Ehbp1 EH domain-binding protein 1 in Mus musculus

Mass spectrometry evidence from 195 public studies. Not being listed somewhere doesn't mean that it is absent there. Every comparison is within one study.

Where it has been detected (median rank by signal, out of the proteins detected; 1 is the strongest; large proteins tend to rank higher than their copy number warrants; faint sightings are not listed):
• cortical GFP-negative cells	rank 250 of 4700 (1 study)
• cultured hippocampal neurons	rank 960 of 4400 (1 study)
• cortical neurons (Mus musculus with West Nile virus)	rank 1100 of 4800 (1 study)
• Purkinje cells	rank 870 of 2600 (1 study)
• thalamus	rank 1700 of 8800 (1 study)
• embryo head	rank 1700 of 7400 (1 study)
• MH22a cells	rank 1700 of 6300 (1 study)
• frontal cortex	rank 1800 of 5400 (2 studies, 1600 to 1900)
• femur	rank 2000 of 6200 (1 study)
• prefrontal cortex	rank 2000 of 6200 (3 studies, 1800 to 2400)
• olfactory bulb	rank 1900 of 5200 (2 studies, 1600 to 2300)
• muscle stem cells	rank 2300 of 6900 (1 study)
• cortical neurons	rank 2200 of 6000 (5 studies, 1200 to 3300)
• sciatic nerve	rank 2300 of 6400 (5 studies, 930 to 2900)
• monocytic MDSCs	rank 1300 of 1900 (1 study)
• skin fibroblasts	rank 2200 of 5400 (1 study)
• pericytes	rank 2100 of 5000 (1 study)
• heart left ventricle	rank 2200 of 5100 (2 studies, 2100 to 2200)
• embryonic cerebral cortex	rank 2500 of 6200 (2 studies, 1500 to 3400)
• lung adenocarcinoma cells	rank 2400 of 5500 (1 study)
• left atrium	rank 2400 of 5300 (2 studies, 1900 to 2800)
• brain	rank 2500 of 5900 (30 studies, middle half 1500 to 3300)
• muscle	rank 2000 of 3500 (1 study)
• NIH-3T3 cells	rank 2500 of 5700 (3 studies, 540 to 4700)
• lung fibroblasts	rank 2800 of 7100 (1 study)
• right atrium	rank 2500 of 5500 (2 studies, 2100 to 3000)
• striatum	rank 2600 of 5700 (7 studies, 1100 to 3900)
• cerebral cortex	rank 2800 of 6500 (10 studies, middle half 2400 to 3000)
• podocytes	rank 3000 of 7400 (1 study)
• hippocampus	rank 2500 of 5100 (20 studies, middle half 2000 to 3500)
• retina	rank 2700 of 5900 (6 studies, 1000 to 3600)
• dentate gyrus	rank 2400 of 4700 (1 study)
• cerebellum	rank 2900 of 6700 (4 studies, 1500 to 4800)
• hippocampal neurons	rank 3100 of 7300 (2 studies, 2900 to 3200)
• heart	rank 2500 of 4600 (8 studies, middle half 2000 to 2700)
• pancreatic islets	rank 3400 of 8400 (3 studies, 3200 to 5200)
• inhibitory forebrain neurons	rank 2300 of 3800 (1 study)
• forearm bone	rank 3000 of 6400 (1 study)
• hypothalamus	rank 3200 of 6700 (4 studies, 2200 to 4300)
• round spermatids	rank 3100 of 6100 (2 studies, 3000 to 3100)
• glomeruli	rank 3900 of 9700 (1 study)
• nucleus accumbens	rank 2900 of 5400 (1 study)
• kidney	rank 3400 of 7300 (2 studies, 2800 to 4000)
• right ventricle	rank 2800 of 4900 (2 studies, 2700 to 2800)
• primary neurons	rank 3900 of 9200 (1 study)
• left ventricle	rank 2800 of 4800 (2 studies, 2600 to 3000)
• forebrain	rank 3600 of 7600 (1 study)
• cardiomyocytes	rank 3200 of 5800 (2 studies, 2600 to 3800)
• B16-F10 cells	rank 3600 of 7400 (1 study)
• embryonic fibroblasts	rank 3600 of 6900 (7 studies, 2300 to 6000)
• testis	rank 4000 of 8500 (4 studies, 2300 to 6000)
• calvarial osteoblasts	rank 3100 of 4800 (1 study)
• dorsal root ganglion	rank 3900 of 7900 (3 studies, 1000 to 4200)
• fibroblasts	rank 4100 of 7900 (1 study)
• spermatocytes	rank 3900 of 7000 (1 study)
• neural retina	rank 3700 of 6200 (2 studies, 3100 to 4300)
• midbrain	rank 3300 of 5100 (1 study)
• liver	rank 3800 of 6500 (12 studies, middle half 3500 to 4600)
• brain endothelial cells	rank 4000 of 7200 (1 study)
• lung	rank 3700 of 5800 (4 studies, 1800 to 5500)
• mini-oocytes	rank 3800 of 6000 (1 study)
• LM3 cells	rank 3800 of 5800 (1 study)
• posterior presomitic mesoderm	rank 4400 of 7800 (1 study)
• embryonic stem cells	rank 3800 of 5700 (3 studies, 3300 to 4800)
• CD8+ T cells	rank 4600 of 7700 (1 study)
• spermatogonia	rank 4500 of 7300 (1 study)
• microglia	rank 4700 of 7700 (2 studies, 4000 to 5400)
• colon	rank 4400 of 6600 (2 studies, 1900 to 6900)
• Neuro-2a cells	rank 4600 of 7200 (2 studies, 4500 to 4700)
• cortical astrocytes	rank 4400 of 6500 (1 study)
• hepatoma cells	rank 5100 of 8600 (1 study)
• anterior presomitic mesoderm	rank 4800 of 7500 (1 study)
• MIN6 cells	rank 5100 of 8300 (1 study)
• pluripotent stem cells	rank 4800 of 7000 (1 study)
• thoracic aorta	rank 5100 of 7900 (1 study)
• somites	rank 5100 of 7500 (1 study)
• ovary	rank 5300 of 7900 (1 study)
• IMG microglial cells	rank 5500 of 8100 (1 study)
• kidney glomerulus	rank 6100 of 8800 (1 study)

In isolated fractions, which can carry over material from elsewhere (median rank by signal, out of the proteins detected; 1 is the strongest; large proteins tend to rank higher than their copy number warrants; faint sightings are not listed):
• cerebral cortex, synaptoneurosomes	rank 1000 of 8600 (1 study)
• 9091 pancreatic cancer cells, culture medium	rank 800 of 2700 (1 study)

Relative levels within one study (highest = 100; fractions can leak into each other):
• left atrium 100, right atrium 75, left ventricle 39, right ventricle 38
• brain 100, liver 36, kidney 31
• sciatic nerve 100, dorsal root ganglion 11, dorsal spinal cord 9, paw skin 3

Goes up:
• NPLC0393 vs no NPLC0393, both with CCl4, in liver of male C57BL/6 mice: 1.4x (n=3)
• E15.5 vs E14, in neocortex lysate of CD-1 mice: 2.5x (n=3)

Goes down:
• trametinib plus nintedanib (3 days) vs untreated, in secreted proteins in concentrated culture supernatant of mouse 9091 pancreatic cancer cells: 13x (n=3)
• trametinib plus nintedanib (7 days) vs untreated, in secreted proteins in concentrated culture supernatant of mouse 9091 pancreatic cancer cells: 22x (n=3)
• 4 weeks vs 1 week of age, in brain of C57BL/6J mice: 1.6x (n=9)
• 48 h vs 0 h, in mouse embryonic stem cell-derived gastruloids: 2.5x (n=3)
• 120 h vs 0 h, in mouse embryonic stem cell-derived gastruloids: 1.6x (n=3)
• old (24 months) vs young (3 months), in whole lung of C57BL/6 mice: quantified only in young (n=4)
• osmotic stress (sucrose 450 mosm/L, 24 h) vs control medium, both mock transfected, in mouse embryonic fibroblast (MEF) cells: 1.8x (n=5)
• Erk1 R84S vs wild-type Erk1, day 3, in NIH3T3 mouse fibroblast stable clones expressing human Erk1: 2.2x (n=3)
• Erk1 R84H vs wild-type Erk1, day 3, in NIH3T3 mouse fibroblast stable clones expressing human Erk1: 2.5x (n=3)

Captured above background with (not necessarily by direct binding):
• TH-Cre;Rosa26-TurboID biotinylated-protein pull-down vs wild-type without TurboID, in streptavidin pull-downs from brainstem of adult mice: 3.2x (n=3)
• Advillin-Cre TurboID vs Cre-negative control, both given biotin water, in streptavidin pull-downs from plantar paw skin of adult mice fed biotin water: quantified only in TurboID peripheral terminals (n=9)
• PSD-targeted TurboID vs no TurboID, in streptavidin pull-downs from somatosensory cortex of Tlx3-Cre mice (layer 5 IT neurons): 2.1x (n=2)

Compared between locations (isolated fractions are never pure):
• cerebellum vs frontal cortex, in Mus musculus: 1.7x lower (n=8)
• GFP-positive interneurons vs GFP-negative cells, both sham, in Mus musculus: 1.9x higher (n=6)
• kidney vs brain, in Mus musculus: 3.3x lower (n=2)
• left atrium vs left ventricle, in heart tissue of mice: 2.5x higher (n=3)
• liver vs brain, in Mus musculus: 2.8x lower (n=2)
• right atrium vs right ventricle, in heart tissue of mice: 2x higher (n=3)

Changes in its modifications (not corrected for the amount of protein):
• S1038 phosphorylation (Q69ZW3): insulin stimulation vs no insulin, both untreated, in 3T3-L1 adipocytes differentiated in culture from fibroblasts: 1.7x lower (n=4)
• S1038 phosphorylation (Q69ZW3): 4OHT induction of cRAF-ErT2 (2 h) vs non-induced, both with DMSO, in Erk1-knockout, Erk2-null mouse embryonic stem cells expressing analogue-sensitive Erk2 Q103A and inducible cRAF-ErT2: 2.4x higher (n=3)
• S1061 phosphorylation (Q69ZW3): 4OHT induction of cRAF-ErT2 (2 h) vs non-induced, both with DMSO, in Erk1-knockout, Erk2-null mouse embryonic stem cells expressing analogue-sensitive Erk2 Q103A and inducible cRAF-ErT2: 2.6x higher (n=3)
• S1061 phosphorylation (Q69ZW3): pilocarpine-induced status epilepticus vs mock treatment, both 4 h after, diazepam given to both, in hippocampus of adult male C57BL/6N mice: 1.7x higher (n=4)
• S1061 phosphorylation (Q69ZW3): pilocarpine-induced status epilepticus vs mock treatment, both 24 h after, diazepam given to both, in hippocampus of adult male C57BL/6N mice: 1.3x higher (n=4)
• S335 phosphorylation (Q69ZW3): dexamethasone vs untreated, both insulin-stimulated, in mouse 3T3-L1 adipocytes differentiated in culture: 1.9x lower (n=4)
• S335 phosphorylation (Q69ZW3): dexamethasone vs untreated, both unstimulated, in mouse 3T3-L1 adipocytes differentiated in culture: 2x lower (n=4)
• S378 phosphorylation (Q69ZW3): 4OHT induction of cRAF-ErT2 (2 h) vs non-induced, both with DMSO, in Erk1-knockout, Erk2-null mouse embryonic stem cells expressing analogue-sensitive Erk2 Q103A and inducible cRAF-ErT2: 1.6x higher (n=3)
• S378 phosphorylation (Q69ZW3): 1-NM-PP1 vs DMSO pretreatment, both with 4OHT induction, in Erk1-knockout, Erk2-null mouse embryonic stem cells expressing analogue-sensitive Erk2 Q103A and inducible cRAF-ErT2: 1.6x lower (n=3)
• S438 phosphorylation (Q69ZW3): dexamethasone vs untreated, both unstimulated, in mouse 3T3-L1 adipocytes differentiated in culture: 3x lower (n=4)
• S442 phosphorylation (Q69ZW3): EPO vs untreated, wild-type JAK2, in mouse Ba/F3 pro-B cells expressing JAK2: 8.2x lower (n=4)
• S442 phosphorylation (Q69ZW3): 6 h of epiblast-like cell induction vs untreated, in mouse embryonic stem cells (E14TG2a) differentiated towards epiblast-like cells: 6.3x higher (n=4)
• S442 phosphorylation (Q69ZW3): 24 h of epiblast-like cell induction vs untreated, in mouse embryonic stem cells (E14TG2a) differentiated towards epiblast-like cells: 5.6x higher (n=4)
• S442 phosphorylation (Q69ZW3): 72 h of epiblast-like cell induction vs untreated, in mouse embryonic stem cells (E14TG2a) differentiated towards epiblast-like cells: 2.8x higher (n=4)
• S442 and/or S446 phosphorylation (Q69ZW3): insulin (100 nM, 10 min) vs no insulin, in control cells, in mouse 3T3-L1 adipocytes differentiated in culture: 2.1x lower (n=6)
• S442 and/or S446 phosphorylation (Q69ZW3): dexamethasone vs untreated, both unstimulated, in mouse 3T3-L1 adipocytes differentiated in culture: 4.4x lower (n=4)
• S442 and/or S446 phosphorylation (Q69ZW3): TNF vs untreated, both unstimulated, in mouse 3T3-L1 adipocytes differentiated in culture: 3.3x lower (n=4)
• S446 phosphorylation (Q69ZW3): EPO vs untreated, wild-type JAK2, in mouse Ba/F3 pro-B cells expressing JAK2: 2.2x lower (n=4)
• S446 phosphorylation (Q69ZW3): 6 h of epiblast-like cell induction vs untreated, in mouse embryonic stem cells (E14TG2a) differentiated towards epiblast-like cells: 3x higher (n=4)
• S446 phosphorylation (Q69ZW3): 24 h of epiblast-like cell induction vs untreated, in mouse embryonic stem cells (E14TG2a) differentiated towards epiblast-like cells: 2.8x higher (n=4)
• S659 phosphorylation (Q69ZW3): norepinephrine (30 min) vs untreated, in isolated pancreatic islets of mice: 1.4x lower (n=3)
• S719 phosphorylation (Q69ZW3): TrkC D240A;D242A knock-in vs wild type, in cortex of 4-6 week-old mice: 1.5x higher (n=4)
• S719 phosphorylation (Q69ZW3): etoposide (0.5 µM, 4 h) vs untreated, in mouse embryonic stem cells grown in SILAC medium: 2.3x lower (n=2)
• S719 phosphorylation (Q69ZW3): high KCl (56 mM, 5 min) vs low KCl (5.6 mM, 5 min), in cultured hippocampal neurons from mouse embryos (DIV21): 1.4x lower (n=4)
• S747 phosphorylation (Q69ZW3): TrkC D240A;D242A knock-in vs wild type, in hippocampus of 4-week-old mice: 1.3x higher (n=4)
• S765 phosphorylation (Q69ZW3): JAK2 V617F vs wild-type JAK2, both untreated, in mouse Ba/F3 pro-B cells expressing JAK2: 3.6x lower (n=4)
• T437 phosphorylation (Q69ZW3): TNF vs untreated, both unstimulated, in mouse 3T3-L1 adipocytes differentiated in culture: 2x lower (n=4)
• T673 phosphorylation (Q69ZW3): insulin (100 nM, 10 min) vs no insulin, in control cells, in mouse 3T3-L1 adipocytes differentiated in culture: quantified only in control insulin (n=6)
• T673 phosphorylation (Q69ZW3): insulin (100 nM, 10 min) vs no insulin, in dexamethasone-treated cells, in mouse 3T3-L1 adipocytes differentiated in culture: quantified only in dex insulin (n=4)
• T673 phosphorylation (Q69ZW3): dexamethasone vs untreated, both insulin-stimulated, in mouse 3T3-L1 adipocytes differentiated in culture: 1.6x lower (n=4)
• T673 phosphorylation (Q69ZW3): TNF vs untreated, both insulin-stimulated, in mouse 3T3-L1 adipocytes differentiated in culture: 2.4x lower (n=4)
• T673 phosphorylation (Q69ZW3): antimycin A vs untreated, both insulin-stimulated, in mouse 3T3-L1 adipocytes differentiated in culture: 2.3x lower (n=4)